**Transcription factor A, mitochondrial (TFAM), Homo sapiens [Q00059] (entries 1 to 255 of 1022)**

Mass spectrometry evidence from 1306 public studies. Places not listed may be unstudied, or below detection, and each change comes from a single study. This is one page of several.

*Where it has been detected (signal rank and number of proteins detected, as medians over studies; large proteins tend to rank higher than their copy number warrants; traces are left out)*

- PEO1 cells | no. 180 of 6300 (1 study)
- NCI-H660 cells | no. 280 of 9500 (1 study)
- skin tumor | no. 250 of 6500 (1 study)
- SEM cells | no. 300 of 8100 (1 study)
- 293T cells (Homo sapiens with Severe acute respiratory syndrome coronavirus 2) | no. 300 of 7600 (1 study)
- CHME3 cells | no. 230 of 3800 (1 study)
- CD4+CCR6+ T cells | no. 270 of 5000 (1 study)
- pericytes (Homo sapiens with Human immunodeficiency virus 1 with Severe acute respiratory syndrome coronavirus 2) | no. 340 of 6500 (1 study)
- RH36 cells | no. 290 of 4300 (1 study)
- pericytes (Homo sapiens with Severe acute respiratory syndrome coronavirus 2) | no. 360 of 6500 (1 study)
- Calu-3 cells | no. 390 of 7400 (2 studies, 110 to 660)
- Flp-In T-REx 293 cells | no. 440 of 8300 (1 study)
- 293T cells | no. 380 of 5400 (2 studies, 280 to 480)
- T-ALL cells | no. 360 of 4800 (2 studies, 260 to 470)
- MFM223 and MDA-MB-231 cells | no. 470 of 6900 (1 study)
- proximal tubular epithelial cells | no. 450 of 6400 (1 study)
- iPSC-derived cardioids | no. 380 of 4600 (1 study)
- astrocytes (Homo sapiens with Human immunodeficiency virus 1 with Severe acute respiratory syndrome coronavirus 2) | no. 430 of 5600 (1 study)
- Merkel cell carcinoma xenograft tumor (Homo sapiens with Mus musculus) | no. 610 of 11000 (1 study)
- neurons | no. 450 of 5800 (1 study)
- OVCAR-3 cells | no. 520 of 7300 (3 studies, 330 to 990)
- 451Lu cells | no. 380 of 4000 (1 study)
- Huh7 cells (Homo sapiens with MERS coronavirus) | no. 510 of 6900 (1 study)
- HaCaT cells (Homo sapiens with Human alphaherpesvirus 1) | no. 470 of 5800 (1 study)
- Huh7 cells (Homo sapiens with SARS coronavirus) | no. 500 of 6500 (1 study)
- SW620 cells | no. 450 of 5000 (6 studies, 130 to 720)
- Caco-2 cells (Homo sapiens with Severe acute respiratory syndrome coronavirus 2) | no. 450 of 5100 (4 studies, 180 to 970)
- EBC-1 cells | no. 450 of 5000 (2 studies, 200 to 700)
- diffuse intrinsic pontine glioma cells | no. 340 of 2600 (1 study)
- double-positive cells | no. 520 of 5800 (1 study)
- OV231 cells | no. 580 of 7200 (1 study)
- KMS-34 cells | no. 470 of 4700 (1 study)
- mobilized peripheral blood CD34+ cells | no. 630 of 8300 (1 study)
- astrocytes (Homo sapiens with Severe acute respiratory syndrome coronavirus 2) | no. 520 of 5600 (1 study)
- MEG-01 cells | no. 600 of 7300 (2 studies, 580 to 620)
- leukemic stem/progenitor cells | no. 660 of 7800 (1 study)
- SNU-C5 cells (Homo sapiens with Escherichia coli) | no. 720 of 9100 (1 study)
- Huh7 cells (Homo sapiens with Severe acute respiratory syndrome coronavirus 2) | no. 580 of 5900 (2 studies, 380 to 780)
- giant cell tumor of bone cells | no. 640 of 7000 (1 study)
- midbrain organoids | no. 600 of 6300 (1 study)
- SNU-C5 cells | no. 690 of 8000 (1 study)
- B-ALL cells | no. 330 of 1800 (1 study)
- differentiated neural progenitor cells | no. 600 of 5900 (1 study)
- pancreatic stroma | no. 370 of 2000 (1 study)
- KCNR cells | no. 760 of 8700 (1 study)
- mammary epithelial and breast cancer cell lines | no. 540 of 4300 (1 study)
- H460 cells | no. 570 of 4800 (2 studies, 520 to 620)
- occipital artery | no. 540 of 4200 (1 study)
- induced hepatocytes | no. 640 of 5900 (1 study)
- peripheral blood leukocytes | no. 530 of 4100 (1 study)
- B cells | no. 450 of 2900 (3 studies, 310 to 1200)
- TEX cells | no. 690 of 6800 (1 study)
- VCaP cells | no. 660 of 6300 (2 studies, 620 to 700)
- gastric cancer cell lines | no. 730 of 7500 (1 study)
- BT-549 cells | no. 720 of 7000 (3 studies, 720 to 1200)
- prostate cancer organoids | no. 730 of 7100 (1 study)
- HEK293 Flp-In cells | no. 800 of 8400 (1 study)
- N/TERT-1 keratinocytes | no. 720 of 6900 (1 study)
- medulloblastoma tumor | no. 790 of 8300 (1 study)
- T-REx-293 cells | no. 740 of 7100 (2 studies, 680 to 790)
- pericytes | no. 710 of 6500 (1 study)
- CD4+ T cells | no. 640 of 5200 (4 studies, 330 to 1700)
- embryonic stem cells | no. 750 of 7100 (6 studies, 570 to 1100)
- HK-2 cells (Homo sapiens with Severe acute respiratory syndrome coronavirus 2) | no. 590 of 4300 (1 study)
- CD8+ CAR-T cells | no. 710 of 6400 (1 study)
- naive B cells | no. 510 of 3300 (2 studies, 360 to 670)
- colorectal adenoma | no. 650 of 5200 (2 studies, 620 to 680)
- HSMM-C3 cells | no. 580 of 4100 (1 study)
- BeWo b30 cells | no. 570 of 4000 (1 study)
- pancreatic neuroendocrine neoplasm | no. 760 of 7000 (1 study)
- metastatic pancreatic ductal adenocarcinoma tumor | no. 760 of 7000 (1 study)
- AMO-1 cells | no. 580 of 3900 (2 studies, 460 to 700)
- kidney tubules | no. 640 of 5000 (1 study)
- exocrine pancreas | no. 700 of 5800 (2 studies, 460 to 940)
- pancreatic cancer cells | no. 730 of 6300 (3 studies, 540 to 840)
- Caco-2 cells | no. 620 of 4500 (7 studies, 180 to 3200)
- colorectal cancer organoids | no. 720 of 6200 (3 studies, 650 to 2600)
- AML cells | no. 710 of 6000 (3 studies, 540 to 2900)
- KYSE-270 cells | no. 840 of 8300 (1 study)
- Huh7 cells | no. 770 of 7000 (12 studies, middle half 670 to 950)
- BLM cells | no. 810 of 7700 (1 study)
- patient-derived tumoroids | no. 750 of 6600 (1 study)
- patient-derived glioblastoma cells | no. 600 of 4100 (1 study)
- osteosarcoma cells | no. 800 of 7100 (1 study)
- NBL-S cells | no. 590 of 3900 (1 study)
- AML blasts | no. 720 of 5800 (2 studies, 630 to 810)
- 1321N1 cells | no. 990 of 11000 (1 study)
- Calu-3 cells (Homo sapiens with Severe acute respiratory syndrome coronavirus 2) | no. 820 of 7400 (4 studies, 170 to 1800)
- bone marrow plasma cells | no. 680 of 4900 (2 studies, 620 to 730)
- LNCaP-abl cells | no. 420 of 1900 (1 study)
- BT40 cells | no. 660 of 4600 (1 study)
- H441 cells | no. 850 of 7600 (3 studies, 620 to 1500)
- lung adenocarcinoma cells | no. 730 of 5600 (3 studies, 730 to 1600)
- LS1034 cells | no. 870 of 7900 (1 study)
- neural stem cells | no. 900 of 8400 (2 studies, 630 to 1200)
- limbal epithelial stem cells | no. 630 of 4100 (1 study)
- K562 cells | no. 770 of 5900 (23 studies, middle half 630 to 1300)
- prefrontal cortex | no. 920 of 8500 (1 study)
- LX-2 cells | no. 850 of 7300 (2 studies, 480 to 1200)
- HD-MB03 cells | no. 660 of 4300 (2 studies, 480 to 830)
- left ventricle myocardium | no. 430 of 1800 (2 studies, 330 to 530)
- low-grade serous ovarian carcinoma cell lines | no. 740 of 5500 (1 study)
- SK-N-SH cells (Homo sapiens with Severe acute respiratory syndrome coronavirus 2) | no. 690 of 4600 (1 study)
- Hs 578T cells | no. 770 of 5800 (1 study)
- induced neurons | no. 840 of 6700 (4 studies, 340 to 1200)
- H1299 cells | no. 870 of 7300 (3 studies, 860 to 1100)
- HEK293 cells | no. 760 of 5500 (49 studies, middle half 560 to 900)
- A375R cells | no. 770 of 5600 (1 study)
- temporal artery | no. 660 of 4200 (1 study)
- PSN1 cells | no. 960 of 8900 (1 study)
- right atrium | no. 740 of 5200 (2 studies, 580 to 900)
- embryoid bodies | no. 880 of 7200 (1 study)
- RD cells (Homo sapiens with Enterovirus A71) | no. 530 of 2600 (1 study)
- cerebral organoids | no. 790 of 5700 (8 studies, middle half 630 to 1100)
- naive T cells | no. 770 of 5400 (1 study)
- CD34+ hematopoietic stem/progenitor cells | no. 880 of 7000 (1 study)
- RD cells | no. 930 of 7700 (2 studies, 500 to 1400)
- mammary xenograft tumor (Homo sapiens with Mus musculus) | no. 960 of 8100 (1 study)
- MAST109 cells | no. 990 of 8700 (1 study)
- CD4+ CAR-T cells | no. 770 of 5100 (1 study)
- BE(2)-C cells | no. 790 of 5400 (2 studies, 640 to 950)
- Expi293F cells | no. 630 of 3400 (1 study)
- NB4 cells | no. 760 of 4900 (2 studies, 590 to 930)
- iPSC-derived cardiomyocyte differentiation culture | no. 720 of 4400 (1 study)
- conventional CD4+ T cells | no. 590 of 3000 (1 study)
- SW480 and SW620 cells | no. 660 of 3700 (1 study)
- MKN45 cells | no. 540 of 2400 (1 study)
- HMC3 cells | no. 980 of 8100 (2 studies, 120 to 1800)
- SK-MEL-28 cells | no. 910 of 7000 (2 studies, 560 to 1300)
- LUHMES cells | no. 750 of 4700 (2 studies, 570 to 940)
- luminal progenitor cells | no. 840 of 5800 (1 study)
- chorionic villus | no. 290 of 680 (1 study)
- iPSC-derived neuronal cells | no. 960 of 7600 (1 study)
- Kasumi-1 cells | no. 740 of 4500 (3 studies, 700 to 2600)
- ERα-CALUX cells | no. 760 of 4700 (1 study)
- HAP1 cells | no. 930 of 7100 (11 studies, middle half 810 to 1100)
- HEK293T cells | no. 810 of 5400 (44 studies, middle half 560 to 1200)
- SU.86.86 cells | no. 1000 of 7900 (1 study)
- Flp-In 293 cells | no. 980 of 7700 (1 study)
- iPSC-derived midbrain dopaminergic neurons | no. 930 of 6800 (2 studies, 590 to 1300)
- 143B cells | no. 760 of 4500 (1 study)
- choroid plexus organoids | no. 900 of 6300 (1 study)
- neural progenitor cells | no. 920 of 6500 (4 studies, 550 to 1100)
- bile duct | no. 780 of 4600 (1 study)
- MDA-MB-436 cells | no. 460 of 1600 (1 study)
- BPH1 cells | no. 460 of 1600 (1 study)
- cervical squamous cell carcinoma cells | no. 920 of 6300 (1 study)
- nasal epithelium ALI culture (Homo sapiens with Severe acute respiratory syndrome coronavirus 2) | no. 760 of 4300 (1 study)
- peripheral blood leukemia cells | no. 870 of 5600 (3 studies, 840 to 970)
- LNCaP AI cells | no. 950 of 6700 (1 study)
- OECM-1 cells | no. 950 of 6700 (1 study)
- intestine | no. 540 of 2200 (1 study)
- induced pluripotent stem cells | no. 970 of 7000 (18 studies, middle half 800 to 1300)
- primary hepatocytes | no. 850 of 5400 (2 studies, 720 to 990)
- NUGC-4 cells | no. 560 of 2300 (1 study)
- MCF10A cells | no. 880 of 5600 (9 studies, middle half 690 to 1400)
- SET-2 cells | no. 900 of 5900 (1 study)
- OCI-AML2 cells | no. 850 of 5200 (2 studies, 700 to 990)
- U2OS cells | no. 860 of 5400 (17 studies, middle half 660 to 1200)
- stem cell-derived islets | no. 810 of 4700 (1 study)
- RMG-1 cells | no. 590 of 2500 (1 study)
- EA.hy926 cells | no. 1000 of 7900 (2 studies, 910 to 1200)
- CD3+ T cells | no. 660 of 3100 (1 study)
- colon organoids | no. 1000 of 7500 (1 study)
- KG-1 cells | no. 920 of 6000 (1 study)
- EOL-1 cells | no. 910 of 5900 (1 study)
- CD8+ T cells | no. 580 of 2400 (2 studies, 440 to 710)
- interventricular septum | no. 880 of 5400 (1 study)
- left atrial appendage | no. 560 of 2200 (1 study)
- KM12 cells | no. 890 of 5500 (2 studies, 700 to 1100)
- VL-17A cells | no. 940 of 6100 (1 study)
- IMR-32 cells | no. 680 of 3200 (1 study)
- pluripotent stem cells | no. 900 of 5600 (1 study)
- UT-7 cells | no. 920 of 5900 (1 study)
- LP-1 cells | no. 1100 of 8100 (1 study)
- glioma stem cells | no. 1000 of 7000 (3 studies, 730 to 1900)
- HT-29 cells | no. 1000 of 7100 (6 studies, 610 to 1400)
- nasal epithelium ALI culture | no. 800 of 4300 (1 study)
- urothelial tumor cells | no. 740 of 3700 (1 study)
- brain | no. 840 of 4700 (5 studies, 730 to 2100)
- LNCaP cells | no. 870 of 5000 (8 studies, middle half 750 to 1100)
- PLB-985 cells | no. 960 of 5900 (1 study)
- intrahepatic cholangiocarcinoma cell lines | no. 640 of 2700 (1 study)
- telencephalic organoids | no. 960 of 5900 (1 study)
- entorhinal cortex | no. 860 of 4800 (1 study)
- SH-SY5Y cells | no. 1100 of 7300 (14 studies, middle half 780 to 1300)
- peripheral blood AML blasts | no. 930 of 5500 (1 study)
- left ventricle | no. 890 of 5000 (5 studies, 550 to 2200)
- HFE145 cells | no. 610 of 2400 (1 study)
- myocardium | no. 670 of 2800 (1 study)
- SW480 cells | no. 1000 of 6500 (9 studies, middle half 540 to 1000)
- trophectoderm-like cells | no. 1200 of 8600 (1 study)
- 3D bone model | no. 730 of 3300 (1 study)
- colon goblet cells | no. 1000 of 6800 (1 study)
- ventricular zone | no. 650 of 2600 (1 study)
- iPSC-derived podocytes | no. 740 of 3400 (1 study)
- CD34+ bone marrow cells | no. 820 of 4100 (1 study)
- NCI-H1975 cells | no. 1100 of 7900 (1 study)
- C3A cells | no. 750 of 3400 (1 study)
- 1BR3-hTERT cells | no. 1100 of 7400 (1 study)
- ML-2 cells | no. 980 of 5800 (1 study)
- PNT1A cells | no. 940 of 5300 (1 study)
- HepG2 cells | no. 1000 of 6000 (20 studies, middle half 630 to 1400)
- JeKo-1 cells | no. 960 of 5500 (1 study)
- HMy2.C1R cells | no. 1100 of 7700 (1 study)
- PEER cells | no. 760 of 3400 (1 study)
- GP2d cells | no. 1000 of 6200 (1 study)
- thoracic aorta | no. 1100 of 6800 (1 study)
- OV81.2 cells | no. 1100 of 7200 (1 study)
- Huh7 xenograft tumor (Homo sapiens with Mus musculus) | no. 870 of 4400 (1 study)
- gingival epithelial cells | no. 440 of 1100 (1 study)
- neural retina | no. 370 of 810 (1 study)
- urothelial tumoroids | no. 810 of 3800 (1 study)
- lymphoma cell lines | no. 1300 of 9100 (1 study)
- acute myeloid leukemia cells | no. 860 of 4300 (1 study)
- AC16 cells (Homo sapiens with Severe acute respiratory syndrome coronavirus 2) | no. 870 of 4400 (1 study)
- craniopharyngioma | no. 790 of 3600 (1 study)
- HL-60 cells | no. 890 of 4600 (6 studies, 480 to 1600)
- MOLT-4 cells | no. 990 of 5600 (2 studies, 910 to 1100)
- KG-1a cells | no. 1000 of 6000 (1 study)
- HFFF2 cells (Homo sapiens with Human betaherpesvirus 5) | no. 1100 of 6800 (1 study)
- SD-1 cells | no. 1000 of 5700 (1 study)
- Huh1 cells | no. 1000 of 5900 (2 studies, 680 to 1400)
- substantia nigra | no. 930 of 4800 (3 studies, 920 to 1100)
- prostate cancer cells | no. 900 of 4500 (4 studies, 520 to 1200)
- sperm | no. 770 of 3300 (6 studies, 290 to 1300)
- perirhinal cortex | no. 950 of 4900 (1 study)
- placental villi | no. 770 of 3200 (1 study)
- NLF cells | no. 810 of 3600 (1 study)
- retinal pigment epithelium | no. 1100 of 7100 (1 study)
- Mast97 cells | no. 1300 of 8700 (1 study)
- placental villi (Homo sapiens with Zika virus) | no. 770 of 3200 (1 study)
- regulatory T cells | no. 760 of 3100 (1 study)
- PC-3 cells | no. 1000 of 5800 (10 studies, middle half 880 to 1500)
- cerebellum | no. 830 of 3700 (5 studies, 770 to 1200)
- bone marrow | no. 840 of 3800 (2 studies, 840 to 850)
- ChiPS4 cells | no. 840 of 3900 (1 study)
- pancreatic tumor | no. 1200 of 8200 (2 studies, 1000 to 1400)
- medulloblastoma | no. 1200 of 7700 (2 studies, 760 to 1600)
- A549 cells (Homo sapiens with Influenza A virus) | no. 1100 of 7100 (4 studies, 690 to 1500)
- A431 cells | no. 1100 of 6200 (4 studies, 860 to 1300)
- MV4-11 cells | no. 1100 of 6300 (6 studies, 800 to 2500)
- iPSC-derived neural cells | no. 1300 of 8300 (1 study)
- left atrium | no. 1000 of 5300 (1 study)
- Panc-1 cells | no. 1000 of 5600 (8 studies, middle half 790 to 1300)
- SIG-M5 cells | no. 1100 of 5800 (1 study)
- K029A cells | no. 1100 of 6600 (1 study)
- WaGa cells (Homo sapiens with Merkel cell polyomavirus) | no. 900 of 4200 (1 study)
- SK-HEP-1 cells | no. 840 of 3600 (1 study)
- kidney tubular epithelial cells | no. 1300 of 9200 (1 study)
- OKF6/TERT1 cells | no. 900 of 4100 (1 study)
- astrocytes | no. 890 of 4000 (3 studies, 880 to 2100)
- testis | no. 880 of 3900 (2 studies, 600 to 1200)
- ARPE-19 cells | no. 1100 of 6600 (2 studies, 1100 to 1200)
- H1975 cells | no. 780 of 3000 (1 study)